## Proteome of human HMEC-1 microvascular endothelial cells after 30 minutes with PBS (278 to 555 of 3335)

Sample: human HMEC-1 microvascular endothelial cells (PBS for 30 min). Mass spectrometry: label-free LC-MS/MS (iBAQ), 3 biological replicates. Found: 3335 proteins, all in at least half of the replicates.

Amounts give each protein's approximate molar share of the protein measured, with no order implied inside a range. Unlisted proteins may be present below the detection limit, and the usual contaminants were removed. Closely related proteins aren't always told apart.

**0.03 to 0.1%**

| Gene | Protein name |
| --- | --- |
| ABRACL | Costars family protein ABRACL |
| ACAT2 | Acetyl-CoA acetyltransferase, cytosolic |
| ACOT7 | Cytosolic acyl coenzyme A thioester hydrolase |
| ACTR1A | Alpha-centractin |
| ACTR2 | Actin-related protein 2 |
| ADI1 | Acireductone dioxygenase |
| AHCY | Adenosylhomocysteinase |
| AHNAK | Neuroblast differentiation-associated protein AHNAK |
| AK1 | Adenylate kinase isoenzyme 1 |
| AK2 | Adenylate kinase 2, mitochondrial |
| ANP32B | Acidic leucine-rich nuclear phosphoprotein 32 family member B |
| ANXA11 | Annexin A11 |
| ANXA3 | Annexin A3 |
| ANXA6 | Annexin A6 |
| ANXA7 | Annexin A7 |
| APEX1 | DNA repair nuclease/redox regulator APEX1 |
| ARCN1 | Coatomer subunit delta |
| ARF4 | ADP-ribosylation factor 4 |
| ARHGDIB | Rho GDP-dissociation inhibitor 2 |
| ARPC1B | Actin-related protein 2/3 complex subunit 1B |
| ARPC2 | Actin-related protein 2/3 complex subunit 2 |
| ARPC3 | Actin-related protein 2/3 complex subunit 3 |
| ARPC5 | Actin-related protein 2/3 complex subunit 5 |
| ATP1A1 | Sodium/potassium-transporting ATPase subunit alpha-1 |
| ATP5F1D | ATP synthase F(1) complex subunit delta, mitochondrial |
| ATP5IF1 | ATPase inhibitor, mitochondrial |
| ATP5MK | ATP synthase F(0) complex subunit k, mitochondrial |
| ATP5PD | ATP synthase peripheral stalk subunit d, mitochondrial |
| B2M | Beta-2-microglobulin |
| BOLA2 | BolA-like protein 2 |
| BTF3L4 | Transcription factor BTF3 homolog 4 |
| CACYBP | Calcyclin-binding protein |
| CANX | Calnexin |
| CAPG | Macrophage-capping protein |
| CAPN2 | Calpain-2 catalytic subunit |
| CAPZA2 | F-actin-capping protein subunit alpha-2 |
| CAV1 | Caveolin-1 |
| CAVIN1 | Caveolae-associated protein 1 |
| CBR1 | Carbonyl reductase [NADPH] 1 |
| CBX5 | Chromobox protein homolog 5 |
| CCT7 | T-complex protein 1 subunit eta |
| CD44 | CD44 antigen |
| CD9 | CD9 antigen |
| CDC37 | Hsp90 co-chaperone Cdc37 |
| CDK1 | Cyclin-dependent kinase 1 |
| CFL2 | Cofilin-2 |
| CKAP4 | Cytoskeleton-associated protein 4 |
| CMPK1 | UMP-CMP kinase |
| CNN3 | Calponin-3 |
| COPE | Coatomer subunit epsilon |
| COPZ1 | Coatomer subunit zeta-1 |
| CPNE3 | Copine-3 |
| CS | Citrate synthase, mitochondrial |
| CSE1L | Exportin-2 |
| CSNK2A1/CSNK2A3 | Casein kinase II subunit alpha |
| CSNK2B | Casein kinase II subunit beta |
| CTSD | Cathepsin D |
| CTTN | Src substrate cortactin |
| CUTA | Protein CutA |
| CYB5B | Cytochrome b5 type B |
| CYCS | Cytochrome c |
| DBN1 | Drebrin |
| DDX39B | Spliceosome RNA helicase DDX39B |
| DDX3X | ATP-dependent RNA helicase DDX3X |
| DDX5 | Probable ATP-dependent RNA helicase DDX5 |
| DLD | Dihydrolipoyl dehydrogenase, mitochondrial |
| DPYSL2 | Dihydropyrimidinase-related protein 2 |
| DUT | Deoxyuridine 5'-triphosphate nucleotidohydrolase, mitochondrial |
| ECHS1 | Enoyl-CoA hydratase, mitochondrial |
| EFHD2 | EF-hand domain-containing protein D2 |
| EIF1 | Eukaryotic translation initiation factor 1 |
| EIF1AX/EIF1AY | Eukaryotic translation initiation factor 1A, X-chromosomal |
| EIF2S1 | Eukaryotic translation initiation factor 2 subunit 1 |
| EIF2S3/EIF2S3B | Eukaryotic translation initiation factor 2 subunit 3 |
| EIF3F | Eukaryotic translation initiation factor 3 subunit F |
| EIF3I | Eukaryotic translation initiation factor 3 subunit I |
| EIF3J | Eukaryotic translation initiation factor 3 subunit J |
| EIF3K | Eukaryotic translation initiation factor 3 subunit K |
| EIF6 | Eukaryotic translation initiation factor 6 |
| ELOB | Elongin-B |
| ELOC | Elongin-C |
| ESD | S-formylglutathione hydrolase |
| FABP5 | Fatty acid-binding protein 5 |
| FKBP3 | Peptidyl-prolyl cis-trans isomerase FKBP3 |
| FKBP4 | Peptidyl-prolyl cis-trans isomerase FKBP4 |
| FLNC | Filamin-C |
| FSCN1 | Fascin |
| FUS | RNA-binding protein FUS |
| G3BP1 | Ras GTPase-activating protein-binding protein 1 |
| GANAB | Neutral alpha-glucosidase AB |
| GLO1 | Lactoylglutathione lyase |
| GLRX | Glutaredoxin-1 |
| GLUD1/GLUD2 | Glutamate dehydrogenase 1, mitochondrial |
| GNB1 | Guanine nucleotide-binding protein G(I)/G(S)/G(T) subunit beta-1 |
| GOT2 | Aspartate aminotransferase, mitochondrial |
| GSTO1 | Glutathione S-transferase omega-1 |
| HLA-A | HLA class I histocompatibility antigen, A alpha chain |
| HNRNPC | Heterogeneous nuclear ribonucleoproteins C1/C2 |
| HNRNPH3 | Heterogeneous nuclear ribonucleoprotein H3 |
| HNRNPU | Heterogeneous nuclear ribonucleoprotein U |
| HPRT1 | Hypoxanthine-guanine phosphoribosyltransferase |
| HSD17B10 | 3-hydroxyacyl-CoA dehydrogenase type-2 |
| HSPA4 | Heat shock 70 kDa protein 4 |
| HSPH1 | Heat shock protein 105 kDa |
| IFITM3/IFITM1 | Interferon-induced transmembrane protein 3 |
| IFT25 | Intraflagellar transport protein 25 homolog |
| IQGAP1 | Ras GTPase-activating-like protein IQGAP1 |
| ITGB1 | Integrin beta-1 |
| KPNA2 | Importin subunit alpha-1 |
| KPNB1 | Importin subunit beta-1 |
| LMNA | Prelamin-A/C |
| LRPPRC | Leucine-rich PPR motif-containing protein, mitochondrial |
| MAP4 | Microtubule-associated protein 4 |
| MAPRE1 | Microtubule-associated protein RP/EB family member 1 |
| MTPN | Myotrophin |
| MVP | Major vault protein |
| NAP1L4 | Nucleosome assembly protein 1-like 4 |
| NARS1 | Asparagine--tRNA ligase, cytoplasmic |
| NASP | Nuclear autoantigenic sperm protein |
| NCEH1 | Neutral cholesterol ester hydrolase 1 |
| NDUFA5 | NADH dehydrogenase [ubiquinone] 1 alpha subcomplex subunit 5 |
| NNMT | Nicotinamide N-methyltransferase |
| NPEPPS | Puromycin-sensitive aminopeptidase |
| NT5E | 5'-nucleotidase |
| NUDC | Nuclear migration protein nudC |
| OTUB1 | Ubiquitin thioesterase OTUB1 |
| PAFAH1B2 | Platelet-activating factor acetylhydrolase IB subunit alpha2 |
| PCBP2 | Poly(rC)-binding protein 2 |
| PCMT1 | Protein-L-isoaspartate(D-aspartate) O-methyltransferase |
| PDAP1 | 28 kDa heat- and acid-stable phosphoprotein |
| PDCD5 | Programmed cell death protein 5 |
| PDCD6IP | Programmed cell death 6-interacting protein |
| PDIA4 | Protein disulfide-isomerase A4 |
| PEBP1 | Phosphatidylethanolamine-binding protein 1 |
| PFDN1 | Prefoldin subunit 1 |
| PFDN2 | Prefoldin subunit 2 |
| PFDN5 | Prefoldin subunit 5 |
| PGD | 6-phosphogluconate dehydrogenase, decarboxylating |
| PHPT1 | 14 kDa phosphohistidine phosphatase |
| PLEC | Plectin |
| PLIN3 | Perilipin-3 |
| PLS3 | Plastin-3 |
| PNP | Purine nucleoside phosphorylase |
| PPP1CB | Serine/threonine-protein phosphatase PP1-beta catalytic subunit |
| PPP2CA | Serine/threonine-protein phosphatase 2A catalytic subunit alpha isoform |
| PPP2R1A | Serine/threonine-protein phosphatase 2A 65 kDa regulatory subunit A alpha isoform |
| PPT1 | Palmitoyl-protein thioesterase 1 |
| PRDX4 | Peroxiredoxin-4 |
| PRDX5 | Peroxiredoxin-5, mitochondrial |
| PRMT1 | Protein arginine N-methyltransferase 1 |
| PSMA1 | Proteasome subunit alpha type-1 |
| PSMA2 | Proteasome subunit alpha type-2 |
| PSMA3 | Proteasome subunit alpha type-3 |
| PSMA4 | Proteasome subunit alpha type-4 |
| PSMA5 | Proteasome subunit alpha type-5 |
| PSMA6 | Proteasome subunit alpha type-6 |
| PSMA7 | Proteasome subunit alpha type-7 |
| PSMB1 | Proteasome subunit beta type-1 |
| PSMB2 | Proteasome subunit beta type-2 |
| PSMB3 | Proteasome subunit beta type-3 |
| PSMB4 | Proteasome subunit beta type-4 |
| PSMB5 | Proteasome subunit beta type-5 |
| PSMB6 | Proteasome subunit beta type-6 |
| PSMC1 | 26S proteasome regulatory subunit 4 |
| PSMC4 | 26S proteasome regulatory subunit 6B |
| PSMC5 | 26S proteasome regulatory subunit 8 |
| PSMD11 | 26S proteasome non-ATPase regulatory subunit 11 |
| PSMD2 | 26S proteasome non-ATPase regulatory subunit 2 |
| PSMD4 | 26S proteasome non-ATPase regulatory subunit 4 |
| PSME2 | Proteasome activator complex subunit 2 |
| PTMA | Prothymosin alpha |
| RAB10 | Ras-related protein Rab-10 |
| RAB14 | Ras-related protein Rab-14 |
| RAB1B | Ras-related protein Rab-1B |
| RAB2A | Ras-related protein Rab-2A |
| RAB7A | Ras-related protein Rab-7a |
| RAD23B | UV excision repair protein RAD23 homolog B |
| RBBP7 | Histone-binding protein RBBP7 |
| RBM3 | RNA-binding protein 3 |
| REEP5 | Receptor expression-enhancing protein 5 |
| RGS10 | Regulator of G-protein signaling 10 |
| RHOC | Rho-related GTP-binding protein RhoC |
| RPA3 | Replication protein A 14 kDa subunit |
| RPL34 | Large ribosomal subunit protein eL34 |
| RPLP1 | Large ribosomal subunit protein P1 |
| RPN1 | Dolichyl-diphosphooligosaccharide--protein glycosyltransferase subunit 1 |
| RPN2 | Dolichyl-diphosphooligosaccharide--protein glycosyltransferase subunit 2 |
| RPS15 | Small ribosomal subunit protein uS19 |
| RTN4 | Reticulon-4 |
| SAR1A | Small COPII coat GTPase SAR1A |
| SEC22B | Vesicle-trafficking protein SEC22b |
| SEPTIN2 | Septin-2 |
| SERPINB6 | Serpin B6 |
| SGTA | Small glutamine-rich tetratricopeptide repeat-containing protein alpha |
| SHMT2 | Serine hydroxymethyltransferase, mitochondrial |
| SLC25A6 | ADP/ATP translocase 3 |
| SMS | Spermine synthase |
| SND1 | Staphylococcal nuclease domain-containing protein 1 |
| SNRNP70 | U1 small nuclear ribonucleoprotein 70 kDa |
| SNRPA | U1 small nuclear ribonucleoprotein A |
| SRI | Sorcin |
| SRP14 | Signal recognition particle 14 kDa protein |
| SRP9 | Signal recognition particle 9 kDa protein |
| SRSF2 | Serine/arginine-rich splicing factor 2 |
| SRSF5 | Serine/arginine-rich splicing factor 5 |
| SRSF6 | Serine/arginine-rich splicing factor 6 |
| SRSF7 | Serine/arginine-rich splicing factor 7 |
| SSB | Lupus La protein |
| SSRP1 | FACT complex subunit SSRP1 |
| STIP1 | Stress-induced-phosphoprotein 1 |
| STRAP | Serine-threonine kinase receptor-associated protein |
| SYNCRIP | Heterogeneous nuclear ribonucleoprotein Q |
| TAGLN | Transgelin |
| TALDO1 | Transaldolase |
| TAX1BP3 | Tax1-binding protein 3 |
| TFG | Protein TFG |
| TGM2 | Protein-glutamine gamma-glutamyltransferase 2 |
| TK1 | Thymidine kinase, cytosolic |
| TLN1 | Talin-1 |
| TMOD3 | Tropomodulin-3 |
| TPD52L2 | Tumor protein D54 |
| TRA2B | Transformer-2 protein homolog beta |
| TRIM28 | Transcription intermediary factor 1-beta |
| TUBB3 | Tubulin beta-3 chain |
| TWF2 | Twinfilin-2 |
| TXNDC12 | Thioredoxin domain-containing protein 12 |
| TXNDC17 | Thioredoxin domain-containing protein 17 |
| TXNDC5 | Thioredoxin domain-containing protein 5 |
| TXNRD1 | Thioredoxin reductase 1, cytoplasmic |
| U2AF1/U2AF1L4 | Splicing factor U2AF 35 kDa subunit |
| U2AF2 | Splicing factor U2AF 65 kDa subunit |
| UAP1 | UDP-N-acetylhexosamine pyrophosphorylase |
| UBA1 | Ubiquitin-like modifier-activating enzyme 1 |
| UBE2D3 | Ubiquitin-conjugating enzyme E2 D3 |
| UBE2I | SUMO-conjugating enzyme UBC9 |
| UBE2M | NEDD8-conjugating enzyme Ubc12 |
| UBE2N/UBE2NL | Ubiquitin-conjugating enzyme E2 N |
| UBE2V1 | Ubiquitin-conjugating enzyme E2 variant 1 |
| UBQLN1 | Ubiquilin-1 |
| UCHL3 | Ubiquitin carboxyl-terminal hydrolase isozyme L3 |
| VAMP3 | Vesicle-associated membrane protein 3 |
| VAT1 | Synaptic vesicle membrane protein VAT-1 homolog |
| VDAC1 | Non-selective voltage-gated ion channel VDAC1 |
| XRCC5 | X-ray repair cross-complementing protein 5 |
| XRCC6 | X-ray repair cross-complementing protein 6 |
| YWHAG | 14-3-3 protein gamma |

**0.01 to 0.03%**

| Gene name | Protein |
| --- | --- |
| ADH5 | Alcohol dehydrogenase class-3 |
| ANP32E | Acidic leucine-rich nuclear phosphoprotein 32 family member E |
| APMAP | Adipocyte plasma membrane-associated protein |
| BSG | Basigin |
| CHMP4B | Charged multivesicular body protein 4b |
| COMT | Catechol O-methyltransferase |
| COPB1 | Coatomer subunit beta |
| DTYMK | Thymidylate kinase |
| EDF1 | Endothelial differentiation-related factor 1 |
| FXR1 | RNA-binding protein FXR1 |
| H1-4 | Histone H1.4 |
| HADHA | Trifunctional enzyme subunit alpha, mitochondrial |
| HPCAL1/HPCA | Hippocalcin-like protein 1 |
| MTAP | S-methyl-5'-thioadenosine phosphorylase |
| MTHFD1 | C-1-tetrahydrofolate synthase, cytoplasmic |
| MYDGF | Myeloid-derived growth factor |
| NSFL1C | NSFL1 cofactor p47 |
| OLA1 | Obg-like ATPase 1 |
| PPP1R14B | Protein phosphatase 1 regulatory subunit 14B |
| PRPF19 | Pre-mRNA-processing factor 19 |
| PSMC2 | 26S proteasome regulatory subunit 7 |
| PSMC3 | 26S proteasome regulatory subunit 6A |
| PSME3 | Proteasome activator complex subunit 3 |
| PTBP1 | Polypyrimidine tract-binding protein 1 |
| RTCB | RNA-splicing ligase RtcB homolog |
| SEPTIN7 | Septin-7 |
| SNAP23 | Synaptosomal-associated protein 23 |
| SNU13 | NHP2-like protein 1 |
| SNX3 | Sorting nexin-3 |
| SSBP1 | Single-stranded DNA-binding protein, mitochondrial |
| SUGT1 | Protein SGT1 homolog |
| TBCB | Tubulin-folding cofactor B |